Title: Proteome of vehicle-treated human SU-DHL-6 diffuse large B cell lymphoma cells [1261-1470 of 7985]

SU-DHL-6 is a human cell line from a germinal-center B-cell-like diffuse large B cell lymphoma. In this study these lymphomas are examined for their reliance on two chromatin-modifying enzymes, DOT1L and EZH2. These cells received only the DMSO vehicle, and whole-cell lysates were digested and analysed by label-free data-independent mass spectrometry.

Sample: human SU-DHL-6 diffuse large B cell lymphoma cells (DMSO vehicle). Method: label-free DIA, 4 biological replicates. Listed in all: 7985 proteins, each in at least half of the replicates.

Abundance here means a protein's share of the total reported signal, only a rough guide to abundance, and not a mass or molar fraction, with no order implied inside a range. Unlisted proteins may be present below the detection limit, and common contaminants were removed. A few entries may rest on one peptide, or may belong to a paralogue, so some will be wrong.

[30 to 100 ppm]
  ATP-binding cassette sub-family F member 2 (ABCF2) [Q9UG63]
  Palmitoyl-protein thioesterase ABHD10, mitochondrial (ABHD10) [Q9NUJ1]
  Acetyl-CoA carboxylase 1 (ACACA) [Q13085]
  Very long-chain specific acyl-CoA dehydrogenase, mitochondrial (ACADVL) [P49748]
  Adrenocortical dysplasia protein homolog (ACD) [Q96AP0]
  Fatty acid CoA ligase Acsl3 (ACSL3) [O95573]
  Acylphosphatase-1 (ACYP1) [P07311]
  Alpha-adducin (ADD1) [P35611]
  Proteasomal ubiquitin receptor ADRM1 (ADRM1) [Q16186]
  Adenylosuccinate lyase (ADSL) [P30566]
  Protein argonaute-3 (AGO3) [Q9H9G7]
  AH receptor-interacting protein (AIP) [O00170]
  Ankyrin repeat and KH domain-containing protein 1 (ANKHD1) [Q8IWZ3]
  Annexin A11 (ANXA11) [P50995]
  Annexin A4 (ANXA4) [P09525]
  AP-3 complex subunit sigma-1 (AP3S1) [Q92572]
  Rho guanine nucleotide exchange factor 18 (ARHGEF18) [Q6ZSZ5]
  Asparagine synthetase [glutamine-hydrolyzing] (ASNS) [P08243]
  ATP synthase peripheral stalk subunit d, mitochondrial (ATP5PD) [O75947]
  Branched-chain-amino-acid aminotransferase, cytosolic (BCAT1) [P54687]
  D-beta-hydroxybutyrate dehydrogenase, mitochondrial (BDH1) [Q02338]
  B-cell linker protein (BLNK) [Q8WV28]
  Biogenesis of lysosome-related organelles complex 1 subunit 5 (BLOC1S5) [Q8TDH9]
  BRI3-binding protein (BRI3BP) [Q8WY22]
  Complement component 1 Q subcomponent-binding protein, mitochondrial (C1QBP) [Q07021]
  UPF0488 protein C8orf33 (C8orf33) [Q9H7E9]
  Calcium-binding protein 39 (CAB39) [Q9Y376]
  Calcium-binding and coiled-coil domain-containing protein 2 (CALCOCO2) [Q13137]
  F-actin-capping protein subunit alpha-2 (CAPZA2) [P47755]
  Caspase-2 (CASP2) [P42575]
  Caspase-7 (CASP7) [P55210]
  Cell surface glycoprotein CD200 receptor 1 (CD200R1) [Q8TD46]
  B-cell antigen receptor complex-associated protein beta chain (CD79B) [P40259]
  CD81 antigen (CD81) [P60033]
  Cyclin-dependent kinase 11B (CDK11B) [P21127]
  Cyclin-dependent kinase 2 (CDK2) [P24941]
  CUGBP Elav-like family member 2 (CELF2) [O95319]
  Chromosome alignment-maintaining phosphoprotein 1 (CHAMP1) [Q96JM3]
  Charged multivesicular body protein 1a (CHMP1A) [Q9HD42]
  Charged multivesicular body protein 5 (CHMP5) [Q9NZZ3]
  Probable cytosolic iron-sulfur protein assembly protein CIAO1 (CIAO1) [O76071]
  Clustered mitochondria protein homolog (CLUH) [O75153]
  CCR4-NOT transcription complex subunit 1 (CNOT1) [A5YKK6]
  2',3'-cyclic-nucleotide 3'-phosphodiesterase (CNP) [P09543]
  Protein canopy homolog 2 (CNPY2) [Q9Y2B0]
  Conserved oligomeric Golgi complex subunit 6 (COG6) [Q9Y2V7]
  COP9 signalosome complex subunit 3 (COPS3) [Q9UNS2]
  COP9 signalosome complex subunit 4 (COPS4) [Q9BT78]
  COP9 signalosome complex subunit 6 (COPS6) [Q7L5N1]
  COP9 signalosome complex subunit 7b (COPS7B) [Q9H9Q2]
  Coronin-7 (CORO7) [P57737]
  Copine-3 (CPNE3) [O75131]
  Oxygen-dependent coproporphyrinogen-III oxidase, mitochondrial (CPOX) [P36551]
  Crk-like protein (CRKL) [P46109]
  Cathepsin D (CTSD) [P07339]
  Cullin-1 (CUL1) [Q13616]
  Cytochrome b5 (CYB5A) [P00167]
  ATP-dependent RNA helicase DDX18 (DDX18) [Q9NVP1]
  ATP-dependent RNA helicase DDX24 (DDX24) [Q9GZR7]
  Probable ATP-dependent RNA helicase DDX28 (DDX28) [Q9NUL7]
  ATP-dependent RNA helicase DHX30 (DHX30) [Q7L2E3]
  Putative ATP-dependent RNA helicase DHX57 (DHX57) [Q6P158]
  Protein Dr1 (DR1) [Q01658]
  Cytoplasmic dynein 1 light intermediate chain 1 (DYNC1LI1) [Q9Y6G9]
  Endothelin-converting enzyme 1 (ECE1) [P42892]
  Eukaryotic translation initiation factor 2A (EIF2A) [Q9BY44]
  Translation initiation factor eIF2B subunit beta (EIF2B2) [P49770]
  Emerin (EMD) [P50402]
  Protein 4.1 (EPB41) [P11171]
  Extended synaptotagmin-1 (ESYT1) [Q9BSJ8]
  Exosome complex component RRP41 (EXOSC4) [Q9NPD3]
  Exosome complex component MTR3 (EXOSC6) [Q5RKV6]
  FAS-associated factor 2 (FAF2) [Q96CS3]
  Protein FAM162A (FAM162A) [Q96A26]
  Ketosamine-3-kinase (FN3KRP) [Q9HA64]
  Formin-binding protein 1 (FNBP1) [Q96RU3]
  Polypeptide N-acetylgalactosaminyltransferase 2 (GALNT2) [Q10471]
  Transcriptional repressor p66-alpha (GATAD2A) [Q86YP4]
  Elongation factor G, mitochondrial (GFM1) [Q96RP9]
  Guanine nucleotide-binding protein subunit alpha-13 (GNA13) [Q14344]
  Golgi phosphoprotein 3 (GOLPH3) [Q9H4A6]
  Golgi reassembly-stacking protein 2 (GORASP2) [Q9H8Y8]
  COP9 signalosome complex subunit 1 (GPS1) [Q13098]
  Glyoxylate reductase/hydroxypyruvate reductase (GRHPR) [Q9UBQ7]
  Glutathione S-transferase Mu 1 (GSTM1) [P09488]
  General transcription factor IIH subunit 2 (GTF2H2) [Q13888]
  G2 and S phase-expressed protein 1 (GTSE1) [Q9NYZ3]
  Histone H1.4 (H1-4) [P10412]
  Lymphoid-specific helicase (HELLS) [Q9NRZ9]
  HIRA-interacting protein 3 (HIRIP3) [Q9BW71]
  E3 ubiquitin-protein ligase HUWE1 (HUWE1) [Q7Z6Z7]
  Insulin-like growth factor 2 mRNA-binding protein 3 (IGF2BP3) [O00425]
  Immunoglobulin lambda-like polypeptide 1 (IGLL1) [P15814]
  Protein Red (IK) [Q13123]
  IST1 homolog (IST1) [P53990]
  Integrin alpha-4 (ITGA4) [P13612]
  Uncharacterized protein KIAA2013 (KIAA2013) [Q8IYS2]
  Lymphoid enhancer-binding factor 1 (LEF1) [Q9UJU2]
  Leucine-rich repeat-containing protein 47 (LRRC47) [Q8N1G4]
  Complex III assembly factor LYRM7 (LYRM7) [Q5U5X0]
  m-AAA protease-interacting protein 1, mitochondrial (MAIP1) [Q8WWC4]
  Microtubule-associated protein 2 (MAP2) [P11137]
  Dual specificity mitogen-activated protein kinase kinase 2 (MAP2K2) [P36507]
  MAP kinase-activated protein kinase 3 (MAPKAPK3) [Q16644]
  Methionine adenosyltransferase 2 subunit beta (MAT2B) [Q9NZL9]
  Methyl-CpG-binding domain protein 3 (MBD3) [O95983]
  Myocyte-specific enhancer factor 2D (MEF2D) [Q14814]
  Malectin (MLEC) [Q14165]
  Large ribosomal subunit protein mL44 (MRPL44) [Q9H9J2]
  Small ribosomal subunit protein mS40 (MRPS18B) [Q9Y676]
  Small ribosomal subunit protein mS26 (MRPS26) [Q9BYN8]
  Small ribosomal subunit protein mS34 (MRPS34) [P82930]
  mRNA turnover protein 4 homolog (MRTO4) [Q9UKD2]
  Protein LYRIC (MTDH) [Q86UE4]
  NEDD8-activating enzyme E1 regulatory subunit (NAE1) [Q13564]
  Condensin complex subunit 2 (NCAPH) [Q15003]
  Nuclear cap-binding protein subunit 1 (NCBP1) [Q09161]
  Nuclear receptor coactivator 5 (NCOA5) [Q9HCD5]
  NADH dehydrogenase [ubiquinone] flavoprotein 2, mitochondrial (NDUFV2) [P19404]
  Negative elongation factor A (NELFA) [Q9H3P2]
  H/ACA ribonucleoprotein complex subunit 2 (NHP2) [Q9NX24]
  60S ribosome subunit biogenesis protein NIP7 homolog (NIP7) [Q9Y221]
  RNA-binding protein NOB1 (NOB1) [Q9ULX3]
  Nucleolar protein 11 (NOL11) [Q9H8H0]
  Nucleoplasmin-3 (NPM3) [O75607]
  Nucleobindin-2 (NUCB2) [P80303]
  Nuclear pore complex protein Nup107 (NUP107) [P57740]
  Nuclear pore complex protein Nup205 (NUP205) [Q92621]
  Serine/threonine-protein kinase OSR1 (OXSR1) [O95747]
  Polyadenylate-binding protein 2 (PABPN1) [Q86U42]
  Protein kinase C and casein kinase substrate in neurons protein 2 (PACSIN2) [Q9UNF0]
  Platelet-activating factor acetylhydrolase IB subunit alpha2 (PAFAH1B2) [P68402]
  Sister chromatid cohesion protein PDS5 homolog A (PDS5A) [Q29RF7]
  Pyridoxal kinase (PDXK) [O00764]
  Xaa-Pro dipeptidase (PEPD) [P12955]
  Peroxisomal membrane protein 11B (PEX11B) [O96011]
  Phosphatidylinositol-binding clathrin assembly protein (PICALM) [Q13492]
  1-phosphatidylinositol 4,5-bisphosphate phosphodiesterase gamma-1 (PLCG1) [P19174]
  Pleiotropic regulator 1 (PLRG1) [O43660]
  Protein PML (PML) [P29590]
  Mitochondrial-processing peptidase subunit beta (PMPCB) [O75439]
  RNA-binding protein PNO1 (PNO1) [Q9NRX1]
  Polymerase delta-interacting protein 3 (POLDIP3) [Q9BY77]
  DNA-directed RNA polymerases I, II, and III subunit RPABC3 (POLR2H) [P52434]
  DNA-directed RNA polymerase, mitochondrial (POLRMT) [O00411]
  Amidophosphoribosyltransferase (PPAT) [Q06203]
  Peptidyl-prolyl cis-trans isomerase-like 3 (PPIL3) [Q9H2H8]
  Serine/threonine-protein phosphatase 6 regulatory subunit 3 (PPP6R3) [Q5H9R7]
  Peroxiredoxin-5, mitochondrial (PRDX5) [P30044]
  Pre-mRNA-processing factor 40 homolog A (PRPF40A) [O75400]
  Phosphoribosyl pyrophosphate synthase-associated protein 2 (PRPSAP2) [O60256]
  Protein PRRC2A (PRRC2A) [P48634]
  Proteasome assembly chaperone 2 (PSMG2) [Q969U7]
  Phosphoserine phosphatase (PSPH) [P78330]
  Pumilio homolog 2 (PUM2) [Q8TB72]
  Transcriptional regulator QRICH1 (QRICH1) [Q2TAL8]
  Ras-related protein Rab-18 (RAB18) [Q9NP72]
  Ras-related protein Rab-2A (RAB2A) [P61019]
  Ras-related protein Rab-2B (RAB2B) [Q8WUD1]
  Ras-related protein Rab-8B (RAB8B) [Q92930]
  Ras-related protein Rap-1b (RAP1B) [P61224]
  Rap1 GTPase-GDP dissociation stimulator 1 (RAP1GDS1) [P52306]
  Pre-mRNA-splicing factor RBM22 (RBM22) [Q9NW64]
  Replication factor C subunit 3 (RFC3) [P40938]
  Replication factor C subunit 4 (RFC4) [P35249]
  2-5A-dependent ribonuclease (RNASEL) [Q05823]
  Ribosomal RNA processing protein 1 homolog A (RRP1) [P56182]
  RNA transcription, translation and transport factor protein (RTRAF) [Q9Y224]
  Protein S100-A4 (S100A4) [P26447]
  Phosphatidylinositol-3-phosphatase SAC1 (SACM1L) [Q9NTJ5]
  SAM and SH3 domain-containing protein 3 (SASH3) [O75995]
  Small EDRK-rich factor 2 (SERF2) [P84101]
  Vesicle transport protein SFT2B (SFT2D2) [O95562]
  Stromal membrane-associated protein 1 (SMAP1) [Q8IYB5]
  Structural maintenance of chromosomes protein 3 (SMC3) [Q9UQE7]
  Sorting nexin-1 (SNX1) [Q13596]
  Sorting nexin-5 (SNX5) [Q9Y5X3]
  Spermidine synthase (SRM) [P19623]
  Signal recognition particle 19 kDa protein (SRP19) [P09132]
  Signal recognition particle receptor subunit alpha (SRPRA) [P08240]
  Serine/threonine-protein kinase 24 (STK24) [Q9Y6E0]
  Serine/threonine-protein kinase 4 (STK4) [Q13043]
  Succinate--CoA ligase [ADP-forming] subunit beta, mitochondrial (SUCLA2) [Q9P2R7]
  Tax1-binding protein 1 (TAX1BP1) [Q86VP1]
  Very-long-chain enoyl-CoA reductase (TECR) [Q9NZ01]
  Dual specificity testis-specific protein kinase 1 (TESK1) [Q15569]
  Protein TFG (TFG) [Q92734]
  THO complex subunit 3 (THOC3) [Q96J01]
  TIP41-like protein (TIPRL) [O75663]
  Thymidine kinase, cytosolic (TK1) [P04183]
  Talin-2 (TLN2) [Q9Y4G6]
  Transmembrane protein 59 (TMEM59) [Q9BXS4]
  Transmembrane protein 70, mitochondrial (TMEM70) [Q9BUB7]
  Toll-interacting protein (TOLLIP) [Q9H0E2]
  Multifunctional methyltransferase subunit TRM112-like protein (TRMT112) [Q9UI30]
  Pre-rRNA-processing protein TSR1 homolog (TSR1) [Q2NL82]
  Thiosulfate sulfurtransferase (TST) [Q16762]
  Gamma-tubulin complex component 2 (TUBGCP2) [Q9BSJ2]
  SUMO-activating enzyme subunit 2 (UBA2) [Q9UBT2]
  Ubiquitin-conjugating enzyme E2 K (UBE2K) [P61086]
  Ubiquitin-conjugating enzyme E2 variant 1 (UBE2V1) [Q13404]
  Ubiquilin-1 (UBQLN1) [Q9UMX0]
  E3 ubiquitin-protein ligase UBR4 (UBR4) [Q5T4S7]
  Ubiquitin carboxyl-terminal hydrolase isozyme L5 (UCHL5) [Q9Y5K5]
  Protein unc-45 homolog A (UNC45A) [Q9H3U1]
  Ubiquitin carboxyl-terminal hydrolase 16 (USP16) [Q9Y5T5]
  U3 small nucleolar RNA-associated protein 18 homolog (UTP18) [Q9Y5J1]
  Small subunit processome component 20 homolog (UTP20) [O75691]
  Actin nucleation-promoting factor WAS (WAS) [P42768]
  WD repeat-containing protein 82 (WDR82) [Q6UXN9]